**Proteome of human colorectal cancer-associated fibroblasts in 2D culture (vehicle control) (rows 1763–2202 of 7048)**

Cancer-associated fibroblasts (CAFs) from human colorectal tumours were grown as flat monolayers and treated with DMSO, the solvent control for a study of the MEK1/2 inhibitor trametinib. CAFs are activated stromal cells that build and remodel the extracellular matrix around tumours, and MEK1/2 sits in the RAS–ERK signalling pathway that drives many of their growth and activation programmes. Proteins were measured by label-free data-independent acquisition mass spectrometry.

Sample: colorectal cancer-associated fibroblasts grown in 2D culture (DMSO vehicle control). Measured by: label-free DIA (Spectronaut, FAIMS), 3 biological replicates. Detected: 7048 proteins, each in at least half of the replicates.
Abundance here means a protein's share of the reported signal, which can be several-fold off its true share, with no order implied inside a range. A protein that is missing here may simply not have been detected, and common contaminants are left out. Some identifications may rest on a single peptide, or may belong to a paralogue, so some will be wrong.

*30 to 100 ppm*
* AAMDC (Mth938 domain-containing protein)
* AASDHPPT (L-aminoadipate-semialdehyde dehydrogenase-phosphopantetheinyl transferase)
* ABHD16A (Phosphatidylserine lipase ABHD16A)
* ACAD8 (Isobutyryl-CoA dehydrogenase, mitochondrial)
* ACADSB (Short/branched chain specific acyl-CoA dehydrogenase, mitochondrial)
* ACAT2 (Acetyl-CoA acetyltransferase, cytosolic)
* ACSS2 (Acetyl-coenzyme A synthetase, cytoplasmic)
* ACY1 (Aminoacylase-1)
* ADGRE5 (Adhesion G protein-coupled receptor E5)
* ADO (2-aminoethanethiol dioxygenase)
* AGPS (Alkyldihydroxyacetonephosphate synthase, peroxisomal)
* AIMP2 (Aminoacyl tRNA synthase complex-interacting multifunctional protein 2)
* AKT1 (RAC-alpha serine/threonine-protein kinase)
* ANO10 (Anoctamin-10)
* ANPEP (Aminopeptidase N)
* ANTXR1 (Anthrax toxin receptor 1)
* ARAF (Serine/threonine-protein kinase A-Raf)
* ARFGAP2 (ADP-ribosylation factor GTPase-activating protein 2)
* ARFGAP3 (ADP-ribosylation factor GTPase-activating protein 3)
* ARFGEF1 (Brefeldin A-inhibited guanine nucleotide-exchange protein 1)
* ARFIP1 (Arfaptin-1)
* ARHGAP18 (Rho GTPase-activating protein 18)
* ARL6IP5 (PRA1 family protein 3)
* ASL (Argininosuccinate lyase)
* ASPA (Aspartoacylase)
* ATAD1 (Outer mitochondrial transmembrane helix translocase)
* ATP6AP1 (V-type proton ATPase subunit S1)
* ATP6V1D (V-type proton ATPase subunit D)
* ATP6V1G1 (V-type proton ATPase subunit G 1)
* ATP6V1H (V-type proton ATPase subunit H)
* BCAM (Basal cell adhesion molecule)
* BCAT2 (Branched-chain-amino-acid aminotransferase, mitochondrial)
* BCKDHA (2-oxoisovalerate dehydrogenase subunit alpha, mitochondrial)
* BCL7C (B-cell CLL/lymphoma 7 protein family member C)
* BRD3 (Bromodomain-containing protein 3)
* BTF3 (Transcription factor BTF3)
* C11orf68 (UPF0696 protein C11orf68)
* C1orf198 (Uncharacterized protein C1orf198)
* CASP4 (Caspase-4)
* CASP6 (Caspase-6)
* CBFB (Core-binding factor subunit beta)
* CC2D1A (Coiled-coil and C2 domain-containing protein 1A)
* CDC42BPB (Serine/threonine-protein kinase MRCK beta)
* CDK1 (Cyclin-dependent kinase 1)
* CDK11B (Cyclin-dependent kinase 11B)
* CELF1 (CUGBP Elav-like family member 1)
* CENPN (Centromere protein N)
* CHMP1B (Charged multivesicular body protein 1b)
* CHMP2A (Charged multivesicular body protein 2a)
* CHMP3 (Charged multivesicular body protein 3)
* CHMP4B (Charged multivesicular body protein 4b)
* CHP1 (Calcineurin B homologous protein 1)
* CIAO1 (Probable cytosolic iron-sulfur protein assembly protein CIAO1)
* CISD2 (CDGSH iron-sulfur domain-containing protein 2)
* CLIP1 (CAP-Gly domain-containing linker protein 1)
* CLPTM1 (Putative lipid scramblase CLPTM1)
* CLTB (Clathrin light chain B)
* CMAS (N-acylneuraminate cytidylyltransferase)
* CMTR1 (Cap-specific mRNA (nucleoside-2'-O-)-methyltransferase 1)
* CNBP (CCHC-type zinc finger nucleic acid binding protein)
* CNRIP1 (CB1 cannabinoid receptor-interacting protein 1)
* COG4 (Conserved oligomeric Golgi complex subunit 4)
* COPG2 (Coatomer subunit gamma-2)
* COPS3 (COP9 signalosome complex subunit 3)
* COPS7A (COP9 signalosome complex subunit 7a)
* COX5B (Cytochrome c oxidase subunit 5B, mitochondrial)
* CRAT (Carnitine O-acetyltransferase)
* CRYZ (Quinone oxidoreductase)
* CSNK1A1 (Casein kinase I isoform alpha)
* CTBS (Di-N-acetylchitobiase)
* CTSA (Lysosomal protective protein)
* CUL2 (Cullin-2)
* CUL4A (Cullin-4A)
* CYBRD1 (Plasma membrane ascorbate-dependent reductase CYBRD1)
* DAD1 (Dolichyl-diphosphooligosaccharide--protein glycosyltransferase subunit DAD1)
* DCTN3 (Dynactin subunit 3)
* DCUN1D1 (DCN1-like protein 1)
* DCUN1D4 (DCN1-like protein 4)
* DDR2 (Discoidin domain-containing receptor 2)
* DDX27 (Probable ATP-dependent RNA helicase DDX27)
* DDX46 (Probable ATP-dependent RNA helicase DDX46)
* DDX50 (ATP-dependent RNA helicase DDX50)
* DENR (Density-regulated protein)
* DERL1 (Derlin-1)
* DHX30 (ATP-dependent RNA helicase DHX30)
* DHX36 (ATP-dependent DNA/RNA helicase DHX36)
* DHX8 (ATP-dependent RNA helicase DHX8)
* DLG1 (Disks large homolog 1)
* DNAJA2 (DnaJ homolog subfamily A member 2)
* DNAJB11 (DnaJ homolog subfamily B member 11)
* DNAJC10 (DnaJ homolog subfamily C member 10)
* DNAJC11 (DnaJ homolog subfamily C member 11)
* DNAJC19 (Mitochondrial import inner membrane translocase subunit TIM14)
* DNAJC8 (DnaJ homolog subfamily C member 8)
* DNAJC9 (DnaJ homolog subfamily C member 9)
* DOCK1 (Dedicator of cytokinesis protein 1)
* DPYD (Dihydropyrimidine dehydrogenase [NADP(+)])
* DRAP1 (Dr1-associated corepressor)
* DTX3L (E3 ubiquitin-protein ligase DTX3L)
* DUT (Deoxyuridine 5'-triphosphate nucleotidohydrolase, mitochondrial)
* EIF2B3 (Translation initiation factor eIF2B subunit gamma)
* EIF2B4 (Translation initiation factor eIF2B subunit delta)
* EIF3J (Eukaryotic translation initiation factor 3 subunit J)
* EIF4G3 (Eukaryotic translation initiation factor 4 gamma 3)
* ELMO2 (Engulfment and cell motility protein 2)
* EMC2 (ER membrane protein complex subunit 2)
* ENDOG (Endonuclease G, mitochondrial)
* EPHA2 (Ephrin type-A receptor 2)
* EPN2 (Epsin-2)
* ERBIN (Erbin)
* EXOC1 (Exocyst complex component 1)
* EXOC2 (Exocyst complex component 2)
* EXOC4 (Exocyst complex component 4)
* EXOC5 (Exocyst complex component 5)
* EXOC7 (Exocyst complex component 7)
* FADS2 (Acyl-CoA 6-desaturase)
* FAF1 (FAS-associated factor 1)
* FAHD2A (Oxaloacetate tautomerase FAHD2A, mitochondrial)
* FAM98A (Protein FAM98A)
* FAM98B (Protein FAM98B)
* FBXO22 (F-box only protein 22)
* FHIP2A (FHF complex subunit HOOK interacting protein 2A)
* FILIP1L (Filamin A-interacting protein 1-like)
* FKBP1A (Peptidyl-prolyl cis-trans isomerase FKBP1A)
* FKBP2 (Peptidyl-prolyl cis-trans isomerase FKBP2)
* FKBP5 (Peptidyl-prolyl cis-trans isomerase FKBP5)
* FKBP7 (Peptidyl-prolyl cis-trans isomerase FKBP7)
* FNBP1 (Formin-binding protein 1)
* FNDC3B (Fibronectin type III domain-containing protein 3B)
* FTH1 (Ferritin heavy chain)
* FTO (Alpha-ketoglutarate-dependent dioxygenase FTO)
* FTSJ3 (pre-rRNA 2'-O-ribose RNA methyltransferase FTSJ3)
* FYCO1 (FYVE and coiled-coil domain-containing protein 1)
* GCSH (Glycine cleavage system H protein, mitochondrial)
* GFM1 (Elongation factor G, mitochondrial)
* GGCT (Gamma-glutamylcyclotransferase)
* GIGYF2 (GRB10-interacting GYF protein 2)
* GIT2 (ARF GTPase-activating protein GIT2)
* GLRX (Glutaredoxin-1)
* GMPR2 (GMP reductase 2)
* GNB1L (Guanine nucleotide-binding protein subunit beta-like protein 1)
* GNG12 (Guanine nucleotide-binding protein G(I)/G(S)/G(O) subunit gamma-12)
* GNL3 (Guanine nucleotide-binding protein-like 3)
* GRN (Progranulin)
* GSTT2/GSTT2B (Glutathione S-transferase theta-2)
* GTF2F1 (General transcription factor IIF subunit 1)
* GTPBP4 (GTP-binding protein 4)
* GYS1 (Glycogen [starch] synthase, muscle)
* H1-0 (Histone H1.0)
* HABP4 (Intracellular hyaluronan-binding protein 4)
* HAGH (Hydroxyacylglutathione hydrolase, mitochondrial)
* HBS1L (HBS1-like protein)
* HDAC1 (Histone deacetylase 1)
* HDGFL2 (Hepatoma-derived growth factor-related protein 2)
* HIKESHI (Protein Hikeshi)
* HIP1 (Huntingtin-interacting protein 1)
* HSPA4L (Heat shock 70 kDa protein 4L)
* HTT (Huntingtin)
* IFT27 (Intraflagellar transport protein 27 homolog)
* IKBKG (NF-kappa-B essential modulator)
* IL6ST (Interleukin-6 receptor subunit beta)
* ILKAP (Integrin-linked kinase-associated serine/threonine phosphatase 2C)
* ILVBL (2-hydroxyacyl-CoA lyase 2)
* INA (Alpha-internexin)
* INF2 (Inverted formin-2)
* IST1 (IST1 homolog)
* ITGA2 (Integrin alpha-2)
* ITPR1 (Inositol 1,4,5-trisphosphate-gated calcium channel ITPR1)
* ITPRIP (Inositol 1,4,5-trisphosphate receptor-interacting protein)
* IWS1 (Protein IWS1 homolog)
* JUP (Junction plakoglobin)
* KDSR (3-ketodihydrosphingosine reductase)
* KIF15 (Kinesin-like protein KIF15)
* LAMTOR2 (Ragulator complex protein LAMTOR2)
* LAMTOR3 (Ragulator complex protein LAMTOR3)
* LASP1 (LIM and SH3 domain protein 1)
* LIN7C (Protein lin-7 homolog C)
* LRRC20 (Leucine-rich repeat-containing protein 20)
* LRRC40 (Leucine-rich repeat-containing protein 40)
* LSM1 (U6 snRNA-associated Sm-like protein LSm1)
* LZIC (Protein LZIC)
* M6PR (Cation-dependent mannose-6-phosphate receptor)
* MAIP1 (m-AAA protease-interacting protein 1, mitochondrial)
* MANF (Mesencephalic astrocyte-derived neurotrophic factor)
* MAP1S (Microtubule-associated protein 1S)
* MAP3K20 (Mitogen-activated protein kinase kinase kinase 20)
* MAPKAPK2 (MAP kinase-activated protein kinase 2)
* MCU (Calcium uniporter protein, mitochondrial)
* MECP2 (Methyl-CpG-binding protein 2)
* MFGE8 (Lactadherin)
* MFSD10 (Major facilitator superfamily domain-containing protein 10)
* MGAT1 (Alpha-1,3-mannosyl-glycoprotein 2-beta-N-acetylglucosaminyltransferase)
* MGST3 (Glutathione S-transferase 3, mitochondrial)
* MICAL1 ([F-actin]-monooxygenase MICAL1)
* MMS19 (MMS19 nucleotide excision repair protein homolog)
* MMUT (Methylmalonyl-CoA mutase, mitochondrial)
* MPDU1 (Mannose-P-dolichol utilization defect 1 protein)
* MPST (3-mercaptopyruvate sulfurtransferase)
* MRE11 (Double-strand break repair protein MRE11)
* MROH1 (Maestro heat-like repeat-containing protein family member 1)
* MRPL18 (Large ribosomal subunit protein uL18m)
* MRPL38 (Large ribosomal subunit protein mL38)
* MRPL39 (Large ribosomal subunit protein mL39)
* MRPL43 (Large ribosomal subunit protein mL43)
* MRPL47 (Large ribosomal subunit protein uL29m)
* MRPL9 (Large ribosomal subunit protein bL9m)
* MRPS16 (Small ribosomal subunit protein bS16m)
* MRPS2 (Small ribosomal subunit protein uS2m)
* MRPS22 (Small ribosomal subunit protein mS22)
* MSRB2 (Methionine-R-sulfoxide reductase B2, mitochondrial)
* MTA2 (Metastasis-associated protein MTA2)
* MTPN (Myotrophin)
* MYBBP1A (Myb-binding protein 1A)
* MYO18A (Unconventional myosin-XVIIIa)
* MYO1E (Unconventional myosin-Ie)
* NAA10 (N-alpha-acetyltransferase 10)
* NAA25 (N-alpha-acetyltransferase 25, NatB auxiliary subunit)
* NAGLU (Alpha-N-acetylglucosaminidase)
* NAT14 (Probable N-acetyltransferase 14)
* NCAM2 (Neural cell adhesion molecule 2)
* NCAPD2 (Condensin complex subunit 1)
* NCBP1 (Nuclear cap-binding protein subunit 1)
* NCDN (Neurochondrin)
* NCKAP1 (Nck-associated protein 1)
* NDRG3 (Protein NDRG3)
* NDUFA11 (NADH dehydrogenase [ubiquinone] 1 alpha subcomplex subunit 11)
* NDUFA4 (Cytochrome c oxidase subunit NDUFA4)
* NDUFC2 (NADH dehydrogenase [ubiquinone] 1 subunit C2)
* NDUFV2 (NADH dehydrogenase [ubiquinone] flavoprotein 2, mitochondrial)
* NEK7 (Serine/threonine-protein kinase Nek7)
* NENF (Neudesin)
* NFASC (Neurofascin)
* NFKB1 (Nuclear factor NF-kappa-B p105 subunit)
* NFU1 (NFU1 iron-sulfur cluster scaffold homolog, mitochondrial)
* NIBAN1 (Protein Niban 1)
* NIF3L1 (NIF3-like protein 1)
* NIPSNAP2 (Protein NipSnap homolog 2)
* NKRF (NF-kappa-B-repressing factor)
* NMT2 (Glycylpeptide N-tetradecanoyltransferase 2)
* NOP2 (28S rRNA (cytosine(4447)-C(5))-methyltransferase)
* NPC2 (NPC intracellular cholesterol transporter 2)
* NRBP1 (Nuclear receptor-binding protein)
* NRM (Nurim)
* NT5C2 (Cytosolic purine 5'-nucleotidase)
* NTMT1 (N-terminal Xaa-Pro-Lys N-methyltransferase 1)
* NTPCR (Cancer-related nucleoside-triphosphatase)
* NUCB1 (Nucleobindin-1)
* NUMB (Protein numb homolog)
* NUP133 (Nuclear pore complex protein Nup133)
* NUP153 (Nuclear pore complex protein Nup153)
* NUP205 (Nuclear pore complex protein Nup205)
* NUP37 (Nucleoporin Nup37)
* NUP85 (Nuclear pore complex protein Nup85)
* NUP93 (Nuclear pore complex protein Nup93)
* NUP98 (Nuclear pore complex protein Nup98-Nup96)
* OAS1 (2'-5'-oligoadenylate synthase 1)
* OGA (Protein O-GlcNAcase)
* OGFR (Opioid growth factor receptor)
* P3H2 (Prolyl 3-hydroxylase 2)
* P3H3 (Prolyl 3-hydroxylase 3)
* PACS1 (Phosphofurin acidic cluster sorting protein 1)
* PARP14 (Protein mono-ADP-ribosyltransferase PARP14)
* PCCA (Propionyl-CoA carboxylase alpha chain, mitochondrial)
* PCYT1A (Choline-phosphate cytidylyltransferase A)
* PDE6D (Retinal rod rhodopsin-sensitive cGMP 3',5'-cyclic phosphodiesterase subunit delta)
* PDGFRB (Platelet-derived growth factor receptor beta)
* PEAK1 (Inactive tyrosine-protein kinase PEAK1)
* PES1 (Pescadillo homolog)
* PFKM (ATP-dependent 6-phosphofructokinase, muscle type)
* PHLDB1 (Pleckstrin homology-like domain family B member 1)
* PHLDB2 (Pleckstrin homology-like domain family B member 2)
* PIP4K2C (Phosphatidylinositol 5-phosphate 4-kinase type-2 gamma)
* PIP5K1C (Phosphatidylinositol 4-phosphate 5-kinase type-1 gamma)
* PIR (Pirin)
* PKN2 (Serine/threonine-protein kinase N2)
* PLCB3 (1-phosphatidylinositol 4,5-bisphosphate phosphodiesterase beta-3)
* PLEKHO2 (Pleckstrin homology domain-containing family O member 2)
* PLPBP (Pyridoxal phosphate homeostasis protein)
* PMPCB (Mitochondrial-processing peptidase subunit beta)
* PMVK (Phosphomevalonate kinase)
* PNMA2 (Paraneoplastic antigen Ma2)
* POLR2A (DNA-directed RNA polymerase II subunit RPB1)
* POLR2L (DNA-directed RNA polymerases I, II, and III subunit RPABC5)
* POTEI (POTE ankyrin domain family member I)
* PPAT (Amidophosphoribosyltransferase)
* PPP2R1B (Serine/threonine-protein phosphatase 2A 65 kDa regulatory subunit A beta isoform)
* PPP6C (Serine/threonine-protein phosphatase 6 catalytic subunit)
* PPT2 (Lysosomal thioesterase PPT2)
* PRCP (Lysosomal Pro-X carboxypeptidase)
* PRKCA (Protein kinase C alpha type)
* PRKD1 (Serine/threonine-protein kinase D1)
* PRKRA (Interferon-inducible double-stranded RNA-dependent protein kinase activator A)
* PRPF3 (U4/U6 small nuclear ribonucleoprotein Prp3)
* PRRC2B (Protein PRRC2B)
* PRRC2C (Protein PRRC2C)
* PSPH (Phosphoserine phosphatase)
* PTGES2 (Prostaglandin E synthase 2)
* PTP4A2 (Protein tyrosine phosphatase type IVA 2)
* PTPN23 (Tyrosine-protein phosphatase non-receptor type 23)
* PVR (Poliovirus receptor)
* PYCR3 (Pyrroline-5-carboxylate reductase 3)
* RAB22A (Ras-related protein Rab-22A)
* RAB35 (Ras-related protein Rab-35)
* RAB3B (Ras-related protein Rab-3B)
* RAB3GAP2 (Rab3 GTPase-activating protein non-catalytic subunit)
* RABGAP1 (Rab GTPase-activating protein 1)
* RABGGTA (Geranylgeranyl transferase type-2 subunit alpha)
* RABIF (Guanine nucleotide exchange factor MSS4)
* RAD23A (UV excision repair protein RAD23 homolog A)
* RANBP3 (Ran-binding protein 3)
* RBBP9 (Serine hydrolase RBBP9)
* RBM12 (RNA-binding protein 12)
* RBM17 (Splicing factor 45)
* RBM4 (RNA-binding protein 4)
* RCN2 (Reticulocalbin-2)
* RELA (Transcription factor p65)
* RHOT1 (Mitochondrial Rho GTPase 1)
* RMND1 (Required for meiotic nuclear division protein 1 homolog)
* RNF2 (E3 ubiquitin-protein ligase RING2)
* RPA2 (Replication protein A 32 kDa subunit)
* RPL36A (Large ribosomal subunit protein eL42)
* RPL37A (Large ribosomal subunit protein eL43)
* RPP30 (Ribonuclease P protein subunit p30)
* RPS24 (Small ribosomal subunit protein eS24)
* RPS27L (Ribosomal protein eS27-like)
* RRAGA (Ras-related GTP-binding protein A)
* RRAGC (Ras-related GTP-binding protein C)
* RTN3 (Reticulon-3)
* RUSF1 (RUS family member 1)
* SARS2 (Serine--tRNA ligase, mitochondrial)
* SCO1 (Protein SCO1 homolog, mitochondrial)
* SCRN1 (Secernin-1)
* SDF4 (45 kDa calcium-binding protein)
* SEC14L2 (SEC14-like protein 2)
* SET (Protein SET)
* SETDB1 (Histone-lysine N-methyltransferase SETDB1)
* SFXN1 (Sideroflexin-1)
* SGTA (Small glutamine-rich tetratricopeptide repeat-containing protein alpha)
* SH3BP4 (SH3 domain-binding protein 4)
* SH3GLB2 (Endophilin-B2)
* SH3PXD2B (SH3 and PX domain-containing protein 2B)
* SKIC2 (Superkiller complex protein 2)
* SLC12A4 (Solute carrier family 12 member 4)
* SLC25A10 (Mitochondrial dicarboxylate carrier)
* SLC25A13 (Electrogenic aspartate/glutamate antiporter SLC25A13, mitochondrial)
* SLC35B2 (Adenosine 3'-phospho 5'-phosphosulfate transporter 1)
* SLC3A2 (Amino acid transporter heavy chain SLC3A2)
* SLK (STE20-like serine/threonine-protein kinase)
* SMAP2 (Stromal membrane-associated protein 2)
* SMARCA4 (SWI/SNF-related matrix-associated actin-dependent regulator of chromatin subfamily A member 4)
* SMARCC2 (SWI/SNF complex subunit SMARCC2)
* SMPD1 (Sphingomyelin phosphodiesterase)
* SMTN (Smoothelin)
* SMU1 (WD40 repeat-containing protein SMU1)
* SNW1 (SNW domain-containing protein 1)
* SNX27 (Sorting nexin-27)
* SNX5 (Sorting nexin-5)
* SOAT1 (Sterol O-acyltransferase 1)
* SON (Protein SON)
* SPECC1L (Cytospin-A)
* SQSTM1 (Sequestosome-1)
* SRPRA (Signal recognition particle receptor subunit alpha)
* SRRM2 (Serine/arginine repetitive matrix protein 2)
* SSH3 (Protein phosphatase Slingshot homolog 3)
* STAU2 (Double-stranded RNA-binding protein Staufen homolog 2)
* STIM1 (Stromal interaction molecule 1)
* STK24 (Serine/threonine-protein kinase 24)
* STK3 (Serine/threonine-protein kinase 3)
* STON1 (Stonin-1)
* STUB1 (E3 ubiquitin-protein ligase CHIP)
* STX4 (Syntaxin-4)
* SUCLG1 (Succinate--CoA ligase [ADP/GDP-forming] subunit alpha, mitochondrial)
* SVEP1 (Sushi, von Willebrand factor type A, EGF and pentraxin domain-containing protein 1)
* SWAP70 (Switch-associated protein 70)
* SYNJ1 (Synaptojanin-1)
* TAOK3 (Serine/threonine-protein kinase TAO3)
* TAP1 (Antigen peptide transporter 1)
* TARS3 (Threonine--tRNA ligase 2, cytoplasmic)
* TASOR (Protein TASOR)
* TBCD (Tubulin-specific chaperone D)
* TBL2 (Transducin beta-like protein 2)
* TBXAS1 (Thromboxane-A synthase)
* THOC2 (THO complex subunit 2)
* THOC3 (THO complex subunit 3)
* TIMM44 (Mitochondrial import inner membrane translocase subunit TIM44)
* TMBIM6 (Bax inhibitor 1)
* TMED1 (Transmembrane emp24 domain-containing protein 1)
* TMED5 (Transmembrane emp24 domain-containing protein 5)
* TMEM214 (Transmembrane protein 214)
* TMEM30A (Cell cycle control protein 50A)
* TNPO2 (Transportin-2)
* TNS2 (Tensin-2)
* TOM1L2 (TOM1-like protein 2)
* TOR1A (Torsin-1A)
* TP53RK (EKC/KEOPS complex subunit TP53RK)
* TPD52L1 (Tumor protein D53)
* TRA2B (Transformer-2 protein homolog beta)
* TRAPPC5 (Trafficking protein particle complex subunit 5)
* TRIO (Triple functional domain protein)
* TRIP6 (Thyroid receptor-interacting protein 6)
* TRRAP (Transformation/transcription domain-associated protein)
* TSFM (Elongation factor Ts, mitochondrial)
* TSNAX (Translin-associated protein X)
* TTC1 (Tetratricopeptide repeat protein 1)
* TUBG1 (Tubulin gamma-1 chain)
* UBE2D1 (Ubiquitin-conjugating enzyme E2 D1)
* UBE2E2 (Ubiquitin-conjugating enzyme E2 E2)
* UBE2K (Ubiquitin-conjugating enzyme E2 K)
* UBQLN1 (Ubiquilin-1)
* UBXN1 (UBX domain-containing protein 1)
* UBXN6 (UBX domain-containing protein 6)
* UFD1 (Ubiquitin recognition factor in ER-associated degradation protein 1)
* UMPS (Uridine 5'-monophosphate synthase)
* UNC45A (Protein unc-45 homolog A)
* UPF2 (Regulator of nonsense transcripts 2)
* UQCRQ (Cytochrome b-c1 complex subunit 8)
* VAC14 (Protein VAC14 homolog)
* VAMP2 (Vesicle-associated membrane protein 2)
* VAT1L (Synaptic vesicle membrane protein VAT-1 homolog-like)
* VPS45 (Vacuolar protein sorting-associated protein 45)
* VPS4A (Vacuolar protein sorting-associated protein 4A)
* WASH2P (WAS protein family homolog 2)
* WASHC3 (WASH complex subunit 3)
* WASL (Actin nucleation-promoting factor WASL)
* WBP11 (WW domain-binding protein 11)
* WBP2 (WW domain-binding protein 2)
* WDR11 (WD repeat-containing protein 11)
* XPO7 (Exportin-7)
* XRN1 (5'-3' exoribonuclease 1)
* XRN2 (5'-3' exoribonuclease 2)
* YBX1 (Y-box-binding protein 1)
* YES1 (Tyrosine-protein kinase Yes)
* YKT6 (Synaptobrevin homolog YKT6)
* ZC3H14 (Zinc finger CCCH domain-containing protein 14)
* ZC3H15 (Zinc finger CCCH domain-containing protein 15)
* ZC3HAV1 (Zinc finger CCCH-type antiviral protein 1)
* ZFPL1 (Zinc finger protein-like 1)
* ZFR (Zinc finger RNA-binding protein)
* ZNF207 (BUB3-interacting and GLEBS motif-containing protein ZNF207)
* ZNF326 (DBIRD complex subunit ZNF326)